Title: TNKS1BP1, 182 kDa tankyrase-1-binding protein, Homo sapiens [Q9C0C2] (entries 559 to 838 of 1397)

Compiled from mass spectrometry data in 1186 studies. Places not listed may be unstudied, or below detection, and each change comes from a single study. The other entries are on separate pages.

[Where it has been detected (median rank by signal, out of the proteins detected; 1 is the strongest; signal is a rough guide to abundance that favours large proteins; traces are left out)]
- Flp-In T-REx 293 cells [rank 2800 of 8300 (1 study)]
- epithelial cells [rank 1700 of 2900 (1 study)]
- SH-SY5Y cells [rank 2700 of 7500 (11 studies, middle half 2400 to 3200)]
- SEM cells [rank 2800 of 8100 (1 study)]
- infrarenal aorta [rank 1500 of 2300 (1 study)]
- brainstem organoids [rank 1700 of 3000 (1 study)]
- ascending colon [rank 1500 of 2300 (1 study)]
- sperm [rank 2000 of 3800 (4 studies, 760 to 5700)]
- ME-1 cells [rank 2400 of 5800 (1 study)]
- anus [rank 1600 of 2600 (1 study)]
- U937 cells [rank 2400 of 5800 (5 studies, 280 to 4200)]
- MKN cells [rank 1500 of 2200 (1 study)]
- diffuse intrinsic pontine glioma cells [rank 1800 of 3300 (1 study)]
- tear fluid [rank 1800 of 3100 (3 studies, 1000 to 1900)]
- A375R cells [rank 2400 of 5600 (1 study)]
- SW1463 cells [rank 3000 of 8600 (1 study)]
- frontal lobe [rank 1800 of 3000 (1 study)]
- SK-N-SH cells (Homo sapiens with Japanese encephalitis virus) [rank 1800 of 3200 (1 study)]
- HSC-6 cells [rank 1900 of 3200 (1 study)]
- left ventricle [rank 2400 of 5600 (4 studies, 2200 to 2700)]
- mature monocyte-derived dendritic cells (Homo sapiens with human herpesvirus 1) [rank 2000 of 3800 (1 study)]
- THP-1 cells [rank 2600 of 6100 (9 studies, middle half 2200 to 2800)]
- iPSC-derived cardiac cells [rank 2700 of 6800 (1 study)]
- SK-N-SH cells [rank 1900 of 3300 (1 study)]
- tonsil [rank 2400 of 5000 (1 study)]
- cerebral cortex [rank 2600 of 6200 (2 studies, 1900 to 3400)]
- NB4 cells [rank 2600 of 6000 (1 study)]
- MEG-01 cells [rank 2900 of 7300 (2 studies, 2600 to 3200)]
- mammary epithelial and breast cancer cell lines [rank 2200 of 4300 (1 study)]
- stem cell-derived islets [rank 2300 of 4700 (1 study)]
- ventricular zone [rank 1700 of 2600 (1 study)]
- SK-N-SH cells (Homo sapiens with West Nile virus) [rank 1900 of 3200 (1 study)]
- monocyte-derived mature dendritic cells (Homo sapiens with Human alphaherpesvirus 1) [rank 2200 of 3900 (1 study)]
- RPMI-8226 cells [rank 2700 of 6200 (2 studies, 2000 to 3500)]
- T-ALL cells [rank 3000 of 7500 (1 study)]
- MelJuSo cells [rank 2500 of 5000 (2 studies, 1900 to 3100)]
- A673 cells [rank 2700 of 5900 (2 studies, 1100 to 4300)]
- Kasumi-1 cells [rank 2400 of 4500 (3 studies, 970 to 2800)]
- myocardium [rank 2700 of 6000 (1 study)]
- bladder cancer cell lines [rank 2500 of 4900 (1 study)]
- olfactory mucosa [rank 2000 of 3300 (1 study)]
- HL-60 cells [rank 2700 of 5600 (2 studies, 2500 to 2900)]
- thyroid gland [rank 2300 of 4100 (2 studies, 2100 to 2500)]
- HepG2 cells [rank 2800 of 6200 (19 studies, middle half 2200 to 3400)]
- HCC1937 cells [rank 2300 of 4100 (1 study)]
- SIG-M5 cells [rank 2700 of 5800 (1 study)]
- 92-1 cells [rank 2000 of 2900 (1 study)]
- SK-N-BE(2) cells [rank 2900 of 6600 (2 studies, 2800 to 3100)]
- double-positive cells [rank 2800 of 5800 (1 study)]
- thoracic aorta [rank 3000 of 6800 (1 study)]
- Merkel cell carcinoma xenograft tumor (Homo sapiens with Mus musculus) [rank 3800 of 11000 (1 study)]
- EOL-1 cells [rank 2800 of 5900 (1 study)]
- cardiac organoids [rank 2700 of 5200 (2 studies, 2600 to 2700)]
- HMy2.C1R cells [rank 3200 of 7700 (1 study)]
- MKL-1 cells (Homo sapiens with Merkel cell polyomavirus) [rank 2300 of 3900 (1 study)]
- AML cells [rank 2900 of 6200 (2 studies, 2200 to 3600)]
- MO3.13 cells [rank 2100 of 3100 (1 study)]
- OCI-AML5 cells [rank 2900 of 5900 (1 study)]
- KG-1 cells [rank 2900 of 6000 (1 study)]
- temporal artery [rank 2400 of 4200 (1 study)]
- Huh1 cells [rank 2900 of 5900 (2 studies, 2300 to 3400)]
- MM6 cells [rank 2900 of 5900 (1 study)]
- anterior lens capsule [rank 2800 of 5500 (1 study)]
- OV81.2 cells [rank 3200 of 7200 (1 study)]
- neurons [rank 2900 of 5800 (1 study)]
- iPSC-derived midbrain dopaminergic neurons [rank 3100 of 6800 (2 studies, 2200 to 4000)]
- AMO-1 cells [rank 2800 of 5300 (1 study)]
- HEL cells [rank 2800 of 5500 (1 study)]
- monocyte-derived macrophages [rank 2900 of 5800 (4 studies, 2500 to 3200)]
- U1 cells (Homo sapiens with Human immunodeficiency virus 1) [rank 3100 of 6400 (1 study)]
- MV4-11 cells [rank 3300 of 7000 (4 studies, 2200 to 4100)]
- brain organoids (Homo sapiens with Oropouche virus) [rank 2800 of 5200 (1 study)]
- SK-N-BE(2) cells (Homo sapiens with Human alphaherpesvirus 3) [rank 2900 of 5600 (1 study)]
- temporal lobe [rank 2400 of 3800 (1 study)]
- monocyte-derived mature dendritic cells (Homo sapiens with Human alphaherpesvirus 2) [rank 2500 of 3900 (1 study)]
- MM.1S cells [rank 3000 of 5600 (6 studies, 1700 to 3400)]
- HMEC-1 cells [rank 2300 of 3300 (1 study)]
- PLB-985 cells [rank 3100 of 5900 (1 study)]
- BE(2)-C cells [rank 3500 of 7400 (1 study)]
- B cells [rank 2900 of 4900 (2 studies, 1700 to 4100)]
- NBL-S cells [rank 2600 of 3900 (1 study)]
- LGG275 astrocytoma cells [rank 3000 of 5300 (1 study)]
- RS4;11 cells [rank 3200 of 5800 (1 study)]
- prefrontal cortex [rank 3900 of 8500 (1 study)]
- H460 cells [rank 3400 of 6500 (1 study)]
- Mono-Mac-6 cells [rank 3300 of 6000 (1 study)]
- monocyte-derived mature dendritic cells [rank 2600 of 3800 (1 study)]
- 143B cells [rank 2900 of 4500 (1 study)]
- Jurkat cells [rank 3700 of 7500 (9 studies, middle half 2700 to 4100)]
- SK-MEL-239 cells [rank 2900 of 4700 (1 study)]
- PL-21 cells [rank 3300 of 5700 (1 study)]
- MOLT-4 cells [rank 3300 of 5600 (2 studies, 2600 to 3900)]
- SKM-1 cells [rank 3400 of 6000 (1 study)]
- TEX cells [rank 3600 of 6800 (1 study)]
- WaGa cells (Homo sapiens with Merkel cell polyomavirus) [rank 2800 of 4000 (1 study)]
- SK-N-BE(2)-C cells [rank 3000 of 4700 (1 study)]
- dentate gyrus [rank 3100 of 4900 (1 study)]
- HEL92.1.7 cells [rank 3400 of 5800 (1 study)]
- carotid atherosclerotic plaque [rank 3000 of 4400 (1 study)]
- soleus muscle [rank 3400 of 5800 (1 study)]
- skeletal muscle [rank 3000 of 4400 (4 studies, 830 to 3300)]
- T-REx-293 cells [rank 4300 of 8900 (1 study)]
- frontal cortex [rank 3200 of 5100 (2 studies, 2200 to 4300)]
- NCI-H660 cells [rank 4500 of 9500 (1 study)]
- PEO1 cells [rank 3700 of 6300 (1 study)]
- OCI-AML2 cells [rank 3100 of 4400 (1 study)]
- SK-MEL-2 cells [rank 3800 of 6600 (1 study)]
- bone marrow plasma cells [rank 3700 of 5900 (1 study)]
- microglia [rank 4100 of 7200 (1 study)]
- OV231 cells [rank 4100 of 7200 (1 study)]
- Ramos cells [rank 4000 of 6800 (1 study)]
- HEK293 Flp-In cells [rank 4600 of 8400 (1 study)]
- JeKo-1 cells [rank 3700 of 5500 (1 study)]
- iPSC-derived macrophages [rank 4800 of 9100 (1 study)]
- Flp-In 293 cells [rank 4400 of 7700 (1 study)]
- VL-17A cells [rank 3900 of 6100 (1 study)]
- KM12C cells [rank 4100 of 6800 (1 study)]
- IMR-90 cells [rank 4400 of 7500 (1 study)]
- KM12SM cells [rank 4300 of 6700 (1 study)]
- lymphoma cell lines [rank 5100 of 9100 (1 study)]
- CD34+ hematopoietic stem/progenitor cells [rank 4600 of 7000 (1 study)]
- iPSC-derived microglia [rank 4500 of 6500 (1 study)]
- CD4+ T cells [rank 5200 of 7700 (2 studies, 5100 to 5300)]

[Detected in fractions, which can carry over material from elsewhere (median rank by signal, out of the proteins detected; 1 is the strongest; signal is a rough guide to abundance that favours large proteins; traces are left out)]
- T-47D cells, extracellular vesicles [rank 38 of 690 (1 study)]
- stomach, ultrafiltrate fraction (<10 kDa) [rank 32 of 410 (1 study)]
- keratinocytes, integrin adhesion complexes [rank 80 of 1500 (1 study)]
- HBEC34-KT cells, culture medium [rank 190 of 5000 (1 study)]
- fibroblasts, cytosol [rank 330 of 6100 (1 study)]
- fibroblasts, organelles (Homo sapiens with Murine respirovirus) [rank 360 of 6700 (1 study)]
- fibroblasts, organelles [rank 380 of 6700 (1 study)]
- PC-3 cells, extracellular vesicles [rank 290 of 3600 (1 study)]
- fibroblasts, cytosol (Homo sapiens with Murine respirovirus) [rank 370 of 5900 (1 study)]
- cancer-associated fibroblasts, culture medium [rank 390 of 4100 (1 study)]
- Huh7 cells, cytoplasm [rank 490 of 5700 (1 study)]
- fibroblasts, nucleus [rank 530 of 6600 (1 study)]
- HEK293 cells, polysome fractions 11-20 [rank 310 of 2300 (1 study)]
- fibroblasts, nucleus (Homo sapiens with Murine respirovirus) [rank 570 of 6600 (1 study)]
- colorectal cancer cell lines, culture medium [rank 460 of 4100 (1 study)]
- U2OS cells, microtubule-enriched residue [rank 410 of 2800 (1 study)]
- foreskin fibroblasts, cytoplasm [rank 600 of 5900 (1 study)]
- lung cancer cell lines, culture medium [rank 510 of 4100 (1 study)]
- pancreatic cancer cell lines, cell surface [rank 480 of 3600 (1 study)]
- stomach, ultrafiltrate below 10 kDa [rank 350 of 1700 (1 study)]
- pancreatic cancer cell lines, culture medium [rank 560 of 4100 (1 study)]
- adipocytes, mitochondria [rank 390 of 2000 (1 study)]
- OE21 cells, culture medium [rank 310 of 1200 (1 study)]
- HNSCC cell lines, culture medium [rank 520 of 3000 (1 study)]
- hippocampus, lysis buffer extract [rank 630 of 4300 (1 study)]
- DOK cells, migrasomes [rank 470 of 2300 (1 study)]
- BxPC-3 cells, culture medium [rank 520 of 2600 (1 study)]
- nasal epithelial cells, mucus [rank 680 of 4000 (1 study)]
- A549 cells, early endosomes (Homo sapiens with Influenza A virus) [rank 950 of 7400 (1 study)]
- N/TERT keratinocytes, cell surface [rank 590 of 2800 (1 study)]
- iPSC-derived astrocytes, extracellular vesicles [rank 680 of 3600 (1 study)]
- bronchial epithelial cells, mucus [rank 710 of 4000 (1 study)]
- MDA-MB-468 cells, culture medium [rank 570 of 2400 (1 study)]
- engineered vascular tissue, soluble extract [rank 1100 of 8100 (1 study)]
- iPSC-derived astrocytes, extracellular vesicles (Homo sapiens with JC polyomavirus) [rank 800 of 3600 (1 study)]
- myotubes, culture medium [rank 700 of 2500 (1 study)]
- iPSC-derived astrocytes, culture medium [rank 810 of 3100 (1 study)]
- iPSC-derived motor neurons, synaptosomes [rank 840 of 3300 (1 study)]
- iPSC-derived cardiac fibroblast matrix, decellularized extracellular matrix [rank 1100 of 5700 (1 study)]
- glioblastoma cells, mitochondria-associated membranes [rank 1300 of 7500 (1 study)]
- cerebral cortex, microvessels [rank 1100 of 6100 (1 study)]
- engineered vascular tissue, ECM-enriched extract (guanidine) [rank 1300 of 7800 (1 study)]
- HEK293T cells, REEP5-positive ER membrane vesicles [rank 900 of 3700 (1 study)]
- Huh7 cells, nucleus [rank 970 of 4200 (1 study)]
- BEAS-2B cells, nucleus [rank 1000 of 3600 (1 study)]
- HEK293T cells, microsomes [rank 1500 of 6400 (1 study)]
- K562 cells, NP-40-soluble fraction [rank 1400 of 5400 (1 study)]
- LS1034 cells, culture medium [rank 1600 of 5700 (1 study)]
- A549 cells, late endosomes (Homo sapiens with Influenza A virus) [rank 1900 of 7200 (1 study)]

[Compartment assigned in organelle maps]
- cytoplasm [MRC-5 cells, fibroblasts]
- nucleus [NCI-H1568 cells, SGBS preadipocytes, U2OS cells, THP-1 cells]

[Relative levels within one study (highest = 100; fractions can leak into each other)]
- breast cancer cell lines 100, esophagus cancer cell lines 93, stomach cancer cell lines 82, upper aerodigestive tract cancer cell lines 80, down to haematopoietic and lymphoid cancer cell lines 41
- HCC1187 cells 100, SK-BR-3 cells 80, HCC1954 cells 64, HCC70 cells 57, down to MCF7 cells 36
- T47D cells 100, SUM149PT cells 66, HCC1419 cells 57, HCC38 cells 51, down to CAL-51 cells 29
- SUM185PE cells 100, MDA-MB-453 cells 85, MDA-MB-468 cells 75, HCC1937 cells 73, down to HCC1599 cells 44
- hepatocytes 100, hepatic stellate cells 83, liver sinusoidal endothelial cells 39, Kupffer cells 2
- HT-29 cells 100, induced pluripotent stem cells 72, RKO cells 38
- UT-7 cells 100, KG-1a cells 70, SET-2 cells 63, OCI-AML3 cells 47, down to OCI-AML2 cells 2
- RPMI-7951 cells 100, A375 cells 69, G-361 cells 53, SH-4 cells 43, down to SK-MEL-1 cells 20
- TT cells 100, SU.86.86 cells 88, COR-L24 cells 40, KYSE-270 cells 26
- foreskin fibroblasts 100, embryonic stem cells 65
- NUGC cells 100, HFE cells 73, MKN cells 28
- fractions of trophectoderm stem cells: whole 100, extracellular vesicles 61, nanovesicles 16
- CAL-33 cells 100, SK-N-AS cells 53, HEK293T cells 20, Jurkat cells 10
- white adipose tissue 100, adipocytes 73, stromal vascular fraction 49
- RPE1 cells 100, U2OS cells 95, HCT116 cells 50, HEK293T cells 38
- PH5CH hepatocytes 100, SNU-387 cells 98, SNU-182 cells 97, HLF cells 75, down to HepG2 cells 26
- NCI-H1975 cells 100, A431 cells 89, BLM cells 66, SK-MEL-147 cells 64, down to SK-MEL-2 cells 18
- SW1990 cells 100, Panc 10.05 cells 89, HPAC cells 68, AsPC-1 cells 68, down to MIA PaCa-2 cells 52
- PH5CH cells 100, PH5CM-LTb1 cells 100, PH5CH-LTm cells 99, SNU-387 cells 98, down to HepG2 cells 26
- NIH:OVCAR-3 cells 100, KURAMOCHI cells 90, CaOV3 cells 74, SK-OV-3 cells 69, down to ES-2 cells 34
- MOLM-16 cells 100, K562 cells 52, NOMO-1 cells 19
- MCF10A cells 100, BT-549 cells 56, MDA-MB-231 cells 45
- fractions of HEK293T cells: SEC61b-positive ER membrane vesicles 100, microsomes 60, whole 56
- fractions of MDA-MB-231 cells: small extracellular vesicles 100, large extracellular vesicles 93, motile vesicles 56, blebbisomes 39

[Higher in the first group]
- 6 Gy irradiation (48 h) vs untreated, in PBRM1 knockout cells [human 1BR3-hTERT immortalized fibroblasts]: 1.4x (n=2)
- doxycycline-induced EWSR1-FLI1 knockdown vs untreated [human A673 Ewing sarcoma cells with doxycycline-inducible EWSR1-FLI1 shRNA]: 1.8x (n=3)
- osteogenic induction for 14 days vs growth medium (day 0), mock control cells [human ASC/TERT1 adipose-derived mesenchymal stem cells carrying an empty vector]: 1.7x (n=3)
- osteogenic induction for 14 days vs growth medium (day 0), control shRNA cells [human ASC/TERT1 adipose-derived mesenchymal stem cells carrying a control shRNA vector]: 2.2x (n=3)
- EBV infection (2 days) vs uninfected [primary B cells isolated from human peripheral blood and cultured]: 1.5x (n=3)
- EBV infection (14 days) vs uninfected [primary B cells isolated from human peripheral blood and cultured]: 1.4x (n=3)
- colorectal cancer tumor vs adjacent normal tissue [colon tissue from colorectal cancer patients]: 1.6x (n=45)
- FBL knockdown vs scrambled control, 48 h [cultured human cells]: 1.3x (n=3)
- FBL knockdown vs scrambled control, 96 h [cultured human cells]: 1.4x (n=3)
- STM METTL3 inhibitor vs DMSO [secreted proteins in conditioned medium of cultured human cells]: 1.3x (n=4)
- 25 µM mitragynine (24 h) vs DMSO vehicle [human HT-29 colorectal adenocarcinoma cells]: 2.1x (n=5)
- 50 µM mitragynine (24 h) vs DMSO vehicle [human HT-29 colorectal adenocarcinoma cells]: 2.4x (n=5)
- serum starvation (0.01% FBS, 1 day) vs complete medium [proliferative early-passage human IMR90 lung fibroblasts]: 1.6x (n=3)
- aneurysm tissue without thrombus vs control aorta [infrarenal abdominal aorta tissue from human adults]: 3.8x (n=5)
- day 17 of differentiation vs day 0 [human induced pluripotent stem cells differentiated into keratinocytes in culture]: 2.2x (n=5)
- passage 0 vs day 17 of differentiation [human induced pluripotent stem cells differentiated into keratinocytes in culture]: 2.1x (n=5)
- chronic BRAF-inhibitor resistant vs parental, both DMSO-treated [human K029A melanoma cells]: 3.2x (n=3)
- differentiation day 1 (24 h) vs proliferating myoblasts (day -1) [immortalized human KM155C25 skeletal muscle satellite cells]: 1.3x (n=3)
- HOTAIRM1 shRNA knockdown vs non-target shRNA [human LN-229 glioblastoma cells stably expressing shRNA]: 1.9x (n=4)
- 10 nM R1881 vs ethanol vehicle [human LNCaP cells grown in charcoal-stripped serum medium]: 1.5x (n=3)
- day 15 of differentiation vs day 0, wild type [human LUHMES cells differentiated towards neurons in culture]: 2.4x (n=3)
- FGF2 (24 h) vs control [human MCF-7 breast cancer cells]: 1.7x (n=3)
- palbociclib (7 days) vs DMSO, in serum-containing medium [human MDA-MB-231 breast cancer cells]: 1.5x (n=2)
- palbociclib (7 days) vs DMSO, serum-free medium for the last 24 h [human MDA-MB-231 breast cancer cells]: 1.4x (n=3)
- M1 polarization (LPS + IFN-gamma) vs M2 polarization (IL-4 + IL-13) [in vitro polarized macrophages derived from blood monocytes of healthy donors]: 2.3x (n=3)
- CAF-induced MDSC vs immature dendritic cells [monocyte-derived myeloid cells from healthy human blood donors]: 1.8x (n=3)
- acinar cell carcinoma vs normal [formalin-fixed paraffin-embedded pancreas tissue from people]: 2.4x (n=9)
- pancreatic ductal adenocarcinoma vs normal [formalin-fixed paraffin-embedded pancreas tissue from people]: 2.3x (n=9)
- day 59 duct-like organoids vs day 13 pancreatic progenitors [pancreatic cells differentiated in vitro from human embryonic stem cell line HUES8]: 1.6x (n=3)
- 5 uM brequinar (24 h) vs DMSO [human PaTu-8902 pancreatic cancer cells]: 1.3x (n=3)
- long-term zinc treatment vs untreated [human PC-3 prostate cancer cells]: 1.6x (n=3)
- olaparib plus abiraterone (24 h) vs untreated [patient-derived organoids from metastatic prostate cancer (line B110L)]: 1.5x (n=2)
- retinoic acid (7 days) vs vehicle [human SH-SY5Y neuroblastoma cells]: quantified only in RA 7 d (n=3)
- FT671 vs DMSO, undifferentiated [human SH-SY5Y neuroblastoma cells]: 1.9x (n=3)
- PMA-differentiated M0 macrophages vs undifferentiated THP-1 monocytes [PMA-differentiated human THP-1 macrophages vs human THP-1 cells]: 1.8x (n=3)
- H2O2 (20 min) vs untreated [chromatin fraction of human U2OS cells]: 1.7x (n=4)
- H2O2 (60 min) vs untreated [chromatin fraction of human U2OS cells]: 1.7x (n=4)
- 1 nM R1881 for 28 h vs DMSO [human VCaP prostate cancer cells after 2 days in hormone-deprived medium]: 1.6x (n=3)

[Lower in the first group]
- 22Rv1 prostate cancer cells vs benign RWPE-1 cells, both in MEM [human 22Rv1 prostate cancer cells vs human RWPE-1 benign prostate epithelial cells]: 3.1x (n=3)
- actinomycin D + nutlin-3a vs untreated [human A549 lung carcinoma cells (lysate)]: 3.2x (n=3)
- adipogenic differentiation (14 days) vs undifferentiated [human bone marrow-derived mesenchymal stromal cells expanded in culture]: 2.9x (n=5)
- BT-549 triple-negative breast cancer cells vs non-tumorigenic MCF-10A cells [human BT-549 breast cancer cells vs human MCF-10A breast epithelial cells]: 1.8x (n=9)
- doxycycline-induced EWSR1-ERG knockdown vs untreated [human CHLA-25 Ewing sarcoma cells with doxycycline-inducible EWSR1-ERG shRNA]: 1.5x (n=3)
- cortical organoids (IDMA medium) vs undifferentiated iPSCs [10-week cortical organoids differentiated from human induced pluripotent stem cells vs human induced pluripotent stem cells (UCLiOO017-A-1 line)]: 6.7x (n=3)
- cortical organoids (BrainPhys medium) vs undifferentiated iPSCs [10-week cortical organoids differentiated from human induced pluripotent stem cells vs human induced pluripotent stem cells (UCLiOO017-A-1 line)]: 24x (n=3)
- 30 days of differentiation vs undifferentiated stem cells [human neocortex-derived neuroepithelial stem cell cultures]: 2x (n=3)
- 60 days of differentiation vs undifferentiated stem cells [human neocortex-derived neuroepithelial stem cell cultures]: 2.9x (n=3)
- 90 days of differentiation vs undifferentiated stem cells [human neocortex-derived neuroepithelial stem cell cultures]: 2.1x (n=3)
- 120 days of differentiation vs undifferentiated stem cells [human neocortex-derived neuroepithelial stem cell cultures]: 2.2x (n=2)
- chronic heat stress 39 °C for 1 day vs 37 °C, wild type [human HEK293T cells]: 1.5x (n=3)
- MG132 vs DMSO in complete medium [human HEK293T cells]: 1.9x (n=4)
- MG132 vs DMSO in cysteine-free medium [human HEK293T cells]: 2.1x (n=4)
- day 12 of hepatogenic differentiation vs day 0 undifferentiated [human induced pluripotent stem cells undergoing hepatogenic differentiation]: 1.5x (n=4)
- day 12 of HC3X differentiation vs day 0 undifferentiated [human induced pluripotent stem cells undergoing hepatogenic differentiation]: 1.6x (n=4)
- day 20 of HC3X differentiation vs day 0 undifferentiated [human induced pluripotent stem cells undergoing hepatogenic differentiation]: 1.9x (n=4)
- HCMV infection (72 h) vs mock, in wild-type cells [human HFF-1 foreskin fibroblasts]: 1.6x (n=4)
- HCMV infection (72 h) vs mock, in ZAP knockout cells [human HFF-1 foreskin fibroblasts]: 1.5x (n=4)
- venetoclax-azacitidine resistant subline vs parental [human HL-60 acute myeloid leukemia cells]: 1.5x (n=4)
- narciclasine (24 h) vs DMSO [human HMC3 microglial cells]: 1.6x (n=3)
- Torin2 (24 h) vs DMSO [human HMC3 microglial cells]: 1.7x (n=3)
- Ngn2-induced neurons (18 days) vs hiPSCs [human hiPSC-derived Ngn2-induced neurons vs human hiPSCs]: 1.6x (n=2)
- ATG12 knockout vs wild type [day-12 induced neurons derived from human H9 embryonic stem cells]: 1.3x (n=3)
- day 40 neurons vs undifferentiated iPSCs [human iPSC-derived NGN2-induced glial-free excitatory neurons (igNeurons) differentiated from iPSCs]: 1.7x (n=3)
- iPSC 201B7 vs parental dermal fibroblasts [human induced pluripotent stem cells 201B7 vs human dermal fibroblasts HDF1388 in culture]: 1.8x (n=3)
- JC polyomavirus infection (day 14) vs mock infection [small extracellular vesicles from the supernatant of human iPSC-derived astrocytes]: 1.7x (n=4)
- JC polyomavirus infection (day 21) vs mock infection [small extracellular vesicles from the supernatant of human iPSC-derived astrocytes]: 1.7x (n=4)
- day 60 vs day 5 of maturation, wild type [human iPSC-derived cardiomyocytes]: 6.4x (n=3)
- day 60 vs day 5 of maturation, cTnC D65A mutant [human iPSC-derived cardiomyocytes]: 6.4x (n=3)
- day 21 of neuronal differentiation vs undifferentiated iPSCs [human KOLF2.1J iPSCs differentiated into neurons in culture]: 1.5x (n=5)
- day 28 of neuronal differentiation vs undifferentiated iPSCs [human KOLF2.1J iPSCs differentiated into neurons in culture]: 1.6x (n=5)
- HSV-1 (MOI 0.1, 5 days) vs mock infection [human iPSC-derived (KOLF2.1J) neurons differentiated for 21 days]: 3.9x (n=3)
- HSV-1 (MOI 1, 5 days) vs mock infection [human iPSC-derived (KOLF2.1J) neurons differentiated for 21 days]: 3.6x (n=3)
- day 4 of differentiation vs day 0 iPSCs [human Ff-I01 iPSCs differentiated into hepatocyte-like cells in 2D culture]: 2.3x (n=2)
- day 7 of differentiation vs day 0 iPSCs [human Ff-I01 iPSCs differentiated into hepatocyte-like cells in 2D culture]: 5x (n=3)
- day 9 of differentiation vs day 0 iPSCs [human Ff-I01 iPSCs differentiated into hepatocyte-like cells in 2D culture]: 4.3x (n=3)
- day 11 of differentiation vs day 0 iPSCs [human Ff-I01 iPSCs differentiated into hepatocyte-like cells in 2D culture]: 2.7x (n=3)
- day 13 of differentiation vs day 0 iPSCs [human Ff-I01 iPSCs differentiated into hepatocyte-like cells in 2D culture]: 2x (n=3)
- basal-out suspension culture vs Matrigel culture, both in differentiation medium for 6 days [human jejunal enteroids derived from adult stem cells]: 1.7x (n=4)
- apical-out suspension culture vs Matrigel culture, both in differentiation medium for 6 days [human jejunal enteroids derived from adult stem cells]: 1.7x (n=4)
- severe alcohol-related hepatitis vs healthy liver [RIPA-insoluble protein fraction of human liver tissue]: 1.9x (n=11)
- LNCaP prostate cancer cells vs benign RWPE-1 cells, both in MEM [human LNCaP prostate cancer cells vs human RWPE-1 benign prostate epithelial cells]: 2.3x (n=3)
- fibrotic honeycomb airways vs non-fibrotic control airways [airway cells laser-microdissected from human lung tissue sections]: 2.1x (n=6)